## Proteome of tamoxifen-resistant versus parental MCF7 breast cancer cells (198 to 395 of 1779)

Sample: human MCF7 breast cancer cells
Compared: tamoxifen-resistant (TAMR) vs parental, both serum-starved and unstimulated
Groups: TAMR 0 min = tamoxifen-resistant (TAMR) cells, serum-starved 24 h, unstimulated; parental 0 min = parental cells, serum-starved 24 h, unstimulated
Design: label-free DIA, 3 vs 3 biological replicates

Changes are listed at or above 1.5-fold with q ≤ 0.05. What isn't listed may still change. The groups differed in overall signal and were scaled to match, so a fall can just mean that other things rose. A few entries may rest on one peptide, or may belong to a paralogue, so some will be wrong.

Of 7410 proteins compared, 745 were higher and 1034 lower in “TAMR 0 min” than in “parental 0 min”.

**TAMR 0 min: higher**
symbol	description	factor	replicates_agreeing	q
CLU	Clusterin	3.6x	3/3	0.0003
CYP2J2	Cytochrome P450 2J2	3.6x	3/3	0.002
TMOD2	Tropomodulin-2	3.6x	3/3	0.0006
IFT25	Intraflagellar transport protein 25 homolog	3.5x	3/3	0.0002
OPLAH	5-oxoprolinase	3.5x	3/3	0.0004
FUNDC2	FUN14 domain-containing protein 2	3.5x	3/3	6e-05
CD9	CD9 antigen	3.4x	3/3	0.0001
TCP11L1	T-complex protein 11-like protein 1	3.4x	3/3	0.0003
TACSTD2	Tumor-associated calcium signal transducer 2	3.4x	3/3	3e-05
PRKCA	Protein kinase C alpha type	3.3x	3/3	0.003
NINJ1	Ninjurin-1	3.3x	3/3	0.0006
ABCG1	ATP-binding cassette sub-family G member 1	3.3x	3/3	0.0002
PER1	Period circadian protein homolog 1	3.2x	3/3	0.0008
ARHGDIB	Rho GDP-dissociation inhibitor 2	3.2x	3/3	0.0007
PABIR2	PABIR family member 2	3.1x	3/3	0.0002
BCL3	B-cell lymphoma 3 protein	3.1x	3/3	0.0003
FAM50A	Protein FAM50A	3.1x	3/3	0.0001
PRPS1	Ribose-phosphate pyrophosphokinase 1	3.1x	3/3	7e-05
TMLHE	Trimethyllysine dioxygenase, mitochondrial	3.1x	3/3	0.001
LCP1	Plastin-2	3.1x	3/3	0.0003
RAB27B	Ras-related protein Rab-27B	3.1x	3/3	0.0003
SPIRE2	Protein spire homolog 2	3x	3/3	0.004
GAPDH	Glyceraldehyde-3-phosphate dehydrogenase	3x	3/3	4e-05
SYNJ2	Synaptojanin-2	3x	3/3	0.001
CPNE3	Copine-3	3x	3/3	0.0005
ATP2B1	Plasma membrane calcium-transporting ATPase 1	3x	3/3	2e-05
TUFT1	Tuftelin	3x	3/3	0.0004
ZNF384	Zinc finger protein 384	3x	3/3	0.0003
BCAP31	B-cell receptor-associated protein 31	3x	3/3	7e-05
NPNT	Nephronectin	2.9x	3/3	0.03
NFAT5	Nuclear factor of activated T-cells 5	2.9x	3/3	0.0001
FLOT1	Flotillin-1	2.9x	3/3	0.0004
BRSK2	Serine/threonine-protein kinase BRSK2	2.9x	3/3	0.0006
TPI1	Triosephosphate isomerase	2.9x	3/3	3e-05
CRYL1	Lambda-crystallin homolog	2.9x	3/3	9e-05
LPIN2	Phosphatidate phosphatase LPIN2	2.9x	3/3	0.001
TXNRD1	Thioredoxin reductase 1, cytoplasmic	2.9x	3/3	2e-05
AMD1	S-adenosylmethionine decarboxylase proenzyme	2.9x	3/3	0.001
CAMK1D	Calcium/calmodulin-dependent protein kinase type 1D	2.8x	3/3	0.0001
AIG1	Androgen-induced gene 1 protein	2.8x	3/3	0.01
GDI1	Rab GDP dissociation inhibitor alpha	2.8x	3/3	3e-05
SHCBP1	SHC SH2 domain-binding protein 1	2.8x	3/3	0.002
DDR1	Epithelial discoidin domain-containing receptor 1	2.8x	3/3	0.0003
HMGB3	High mobility group protein B3	2.8x	3/3	0.0002
GRPEL2	GrpE protein homolog 2, mitochondrial	2.8x	3/3	0.0002
MBOAT1	Membrane-bound glycerophospholipid O-acyltransferase 1	2.8x	3/3	0.002
HMGA1	High mobility group protein HMG-I/HMG-Y	2.8x	3/3	0.0001
GALNT10	Polypeptide N-acetylgalactosaminyltransferase 10	2.7x	3/3	0.0002
GORASP1	Golgi reassembly-stacking protein 1	2.7x	3/3	0.0001
PTMS	Parathymosin	2.7x	3/3	6e-05
ATP2A3	Sarcoplasmic/endoplasmic reticulum calcium ATPase 3	2.7x	3/3	0.0001
SCIN	Scinderin	2.7x	3/3	4e-05
ANLN	Anillin	2.7x	3/3	0.0004
CLMN	Calmin	2.7x	3/3	0.0002
NUDT4	Diphosphoinositol polyphosphate phosphohydrolase 2	2.7x	3/3	0.0006
WLS	Protein wntless homolog	2.7x	3/3	0.001
FAM3A	Protein FAM3A	2.7x	3/3	6e-05
PHB2	Prohibitin-2	2.7x	3/3	8e-05
ZNF275	Zinc finger protein 275	2.6x	3/3	0.01
MARS2	Methionine--tRNA ligase, mitochondrial	2.6x	3/3	0.0001
PGM5	Phosphoglucomutase-like protein 5	2.6x	3/3	0.0007
ARHGAP19	Rho GTPase-activating protein 19	2.6x	3/3	0.0003
TBX3	T-box transcription factor TBX3	2.6x	3/3	0.009
ZNF467	Zinc finger protein 467	2.6x	3/3	0.002
NOP2	28S rRNA (cytosine(4447)-C(5))-methyltransferase	2.6x	3/3	5e-05
ITGA10	Integrin alpha-10	2.6x	3/3	0.005
ATP1B3	Sodium/potassium-transporting ATPase subunit beta-3	2.6x	3/3	5e-05
MB	Myoglobin	2.6x	3/3	0.0005
CHCHD4	Mitochondrial intermembrane space import and assembly protein 40	2.6x	3/3	0.0001
SDHA	Succinate dehydrogenase [ubiquinone] flavoprotein subunit, mitochondrial	2.6x	3/3	0.0003
FAM184A	Protein FAM184A	2.6x	3/3	0.008
PLEKHA7	Pleckstrin homology domain-containing family A member 7	2.5x	3/3	0.0004
FAM210B	Protein FAM210B, mitochondrial	2.5x	3/3	0.01

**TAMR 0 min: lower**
gene_name	protein	factor	replicates_agreeing	q
SLC3A2	Amino acid transporter heavy chain SLC3A2	4.6x	3/3	1e-05
GPC6	Glypican-6	4.5x	3/3	0.0007
SPHK1	Sphingosine kinase 1	4.5x	3/3	0.0007
MUC1	Mucin-1	4.4x	3/3	0.0002
STOM	Stomatin	4.4x	3/3	0.0001
CD81	CD81 antigen	4.4x	3/3	0.0005
TST	Thiosulfate sulfurtransferase	4.3x	3/3	1e-05
TFAP2C	Transcription factor AP-2 gamma	4.3x	3/3	1e-05
ABAT	4-aminobutyrate aminotransferase, mitochondrial	4.3x	3/3	6e-06
KLRG2	Killer cell lectin-like receptor subfamily G member 2	4.3x	3/3	0.0003
STAT2	Signal transducer and activator of transcription 2	4.3x	3/3	0.0003
ASRGL1	Isoaspartyl peptidase/L-asparaginase	4.3x	3/3	0.0005
CALD1	Caldesmon	4.2x	3/3	0.002
SIX5	Homeobox protein SIX5	4.2x	2/2	0.0005
TFAP4	Transcription factor AP-4	4.2x	3/3	0.003
PYROXD2	Pyridine nucleotide-disulfide oxidoreductase domain-containing protein 2	4.2x	2/2	0.0003
AHNAK	Neuroblast differentiation-associated protein AHNAK	4.1x	3/3	7e-05
GSN	Gelsolin	4.1x	3/3	0.0002
UBL3	Ubiquitin-like protein 3	4.1x	3/3	6e-05
GFRA1	GDNF family receptor alpha-1	4.1x	3/3	9e-05
CDT1	DNA replication factor Cdt1	4x	3/3	0.0004
ELF1	ETS-related transcription factor Elf-1	4x	3/3	5e-05
MARCHF7	E3 ubiquitin-protein ligase MARCHF7	4x	2/2	0.01
SPANXB1/SPANXA1	Sperm protein associated with the nucleus on the X chromosome B1	4x	2/2	0.001
FANCG	Fanconi anemia group G protein	3.9x	3/3	0.0003
EDRF1	Erythroid differentiation-related factor 1	3.9x	2/2	0.001
SCD5	Stearoyl-CoA desaturase 5	3.9x	3/3	0.0004
MAGED1	Melanoma-associated antigen D1	3.9x	3/3	0.0003
CAMKMT	Calmodulin-lysine N-methyltransferase	3.9x	2/2	0.001
C2CD3	C2 domain-containing protein 3	3.8x	3/3	0.01
GLUL	Glutamine synthetase	3.8x	3/3	0.0003
CAPG	Macrophage-capping protein	3.8x	3/3	0.0001
CAP2	Adenylyl cyclase-associated protein 2	3.8x	3/3	4e-05
SFXN3	Sideroflexin-3	3.8x	3/3	0.01
BAG3	BAG family molecular chaperone regulator 3	3.8x	3/3	0.0001
ITPK1	Inositol-tetrakisphosphate 1-kinase	3.7x	3/3	0.0002
AMFR	E3 ubiquitin-protein ligase AMFR	3.7x	3/3	3e-05
CRIP2	Cysteine-rich protein 2	3.7x	3/3	2e-05
PYCARD	Apoptosis-associated speck-like protein containing a CARD	3.7x	3/3	7e-05
PTPRF	Receptor-type tyrosine-protein phosphatase F	3.6x	3/3	0.0003
ANKRD39	Ankyrin repeat domain-containing protein 39	3.6x	3/3	0.0003
PRKAR1B	cAMP-dependent protein kinase type I-beta regulatory subunit	3.6x	3/3	0.0005
MARCKS	Myristoylated alanine-rich C-kinase substrate	3.6x	3/3	3e-05
KCTD15	BTB/POZ domain-containing protein KCTD15	3.6x	2/2	0.002
EPS8L2	Epidermal growth factor receptor kinase substrate 8-like protein 2	3.6x	3/3	2e-05
CD44	CD44 antigen	3.6x	3/3	5e-05
EPS8	Epidermal growth factor receptor kinase substrate 8	3.5x	3/3	2e-05
TP53I3	Quinone oxidoreductase PIG3	3.5x	3/3	1e-05
HMGCR	3-hydroxy-3-methylglutaryl-coenzyme A reductase	3.5x	3/3	0.003
ZBTB38	Zinc finger and BTB domain-containing protein 38	3.5x	3/3	0.02
MTCL2	Microtubule cross-linking factor 2	3.5x	3/3	2e-05
TPBG	Trophoblast glycoprotein	3.5x	3/3	7e-05
SPART	Spartin	3.5x	3/3	6e-05
UNC119	Protein unc-119 homolog A	3.4x	3/3	5e-05
ZNF512	Zinc finger protein 512	3.4x	3/3	0.002
TPD52L1	Tumor protein D53	3.4x	3/3	4e-05
PPOX	Protoporphyrinogen oxidase	3.4x	3/3	0.0002
ZNF664	Zinc finger protein 664	3.4x	2/2	0.01
NEK3	Serine/threonine-protein kinase Nek3	3.3x	2/2	0.0005
SOX13	Transcription factor SOX-13	3.3x	3/3	0.0006
APEX2	DNA-(apurinic or apyrimidinic site) endonuclease 2	3.3x	2/2	0.004
SLC2A1	Solute carrier family 2, facilitated glucose transporter member 1	3.3x	3/3	0.0002
ETV6	Transcription factor ETV6	3.3x	3/3	0.007
ITGB5	Integrin beta-5	3.3x	3/3	0.0008
OAS3	2'-5'-oligoadenylate synthase 3	3.2x	3/3	3e-05
CDC123	Translation initiation factor eIF2 assembly protein	3.2x	3/3	7e-05
TSPAN13	Tetraspanin-13	3.2x	3/3	0.002
SERF2	Small EDRK-rich factor 2	3.2x	3/3	0.002
MYOF	Myoferlin	3.2x	3/3	3e-05
DEGS2	Sphingolipid delta(4)-desaturase/C4-monooxygenase DES2	3.2x	2/2	0.0005
PLSCR1	Phospholipid scramblase 1	3.2x	3/3	0.001
IQGAP3	Ras GTPase-activating-like protein IQGAP3	3.2x	3/3	0.0001

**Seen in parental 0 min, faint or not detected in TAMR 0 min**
gene	protein_name	replicates_detected
LMOD1	Leiomodin-1	3/3
EPHA1	Ephrin type-A receptor 1	3/3
PGR	Progesterone receptor	3/3
ACAD11	Acyl-CoA dehydrogenase family member 11	3/3
GPSM2	G-protein-signaling modulator 2	3/3
HENMT1	Small RNA 2'-O-methyltransferase	3/3
GGT6	Glutathione hydrolase 6	3/3
ADGRG1	Adhesion G-protein coupled receptor G1	3/3
AREG	Amphiregulin	3/3
BBX	HMG box transcription factor BBX	3/3
BGN	Biglycan	3/3
DUSP22	Dual specificity protein phosphatase 22	3/3
RAPGEFL1	Rap guanine nucleotide exchange factor-like 1	3/3
PCP4	Calmodulin regulator protein PCP4	3/3
RBBP8	DNA endonuclease RBBP8	3/3
CEP15	Centrosomal protein 15	3/3
GGT7	Glutathione hydrolase 7	3/3
HS6ST1	Heparan-sulfate 6-O-sulfotransferase 1	3/3
APOBEC3B	DNA dC->dU-editing enzyme APOBEC-3B	3/3
ROGDI	Protein rogdi homolog	3/3
KLHL42	Kelch-like protein 42	3/3
CDCA7L	Cell division cycle-associated 7-like protein	3/3
ADA	Adenosine deaminase	3/3
CREB3L4	Cyclic AMP-responsive element-binding protein 3-like protein 4	3/3
PIGBOS1	Protein PIGBOS1	3/3
TBC1D7	TBC1 domain family member 7	3/3
MTARC1	Mitochondrial amidoxime-reducing component 1	3/3
CERCAM	Inactive glycosyltransferase 25 family member 3	3/3
MEX3A	RNA-binding protein MEX3A	3/3
THSD4	Thrombospondin type-1 domain-containing protein 4	3/3
ENDOV	Endonuclease V	3/3
ZNF496	Zinc finger protein 496	3/3
GPX8	Probable glutathione peroxidase 8	3/3
TRAPPC13	Trafficking protein particle complex subunit 13	3/3
SYNPO2	Synaptopodin-2	3/3
CD82	CD82 antigen	3/3
RNF41	E3 ubiquitin-protein ligase NRDP1	3/3
UGCG	Ceramide glucosyltransferase	3/3
PLXDC2	Plexin domain-containing protein 2	3/3
OTUD5	OTU domain-containing protein 5	3/3
SKP2	S-phase kinase-associated protein 2	3/3
MORC4	MORC family CW-type zinc finger protein 4	3/3
ELL3	RNA polymerase II elongation factor ELL3	3/3
STAT6	Signal transducer and activator of transcription 6	3/3
PLCG2	1-phosphatidylinositol 4,5-bisphosphate phosphodiesterase gamma-2	3/3
ABCA12	Glucosylceramide transporter ABCA12	3/3
GPBP1	Vasculin	3/3
FRMD6	FERM domain-containing protein 6	3/3
OAS1	2'-5'-oligoadenylate synthase 1	3/3
TYRP1	5,6-dihydroxyindole-2-carboxylic acid oxidase	3/3
RANGRF	Ran guanine nucleotide release factor	3/3
MELK	Maternal embryonic leucine zipper kinase	3/3
ADGRL2	Adhesion G protein-coupled receptor L2	3/3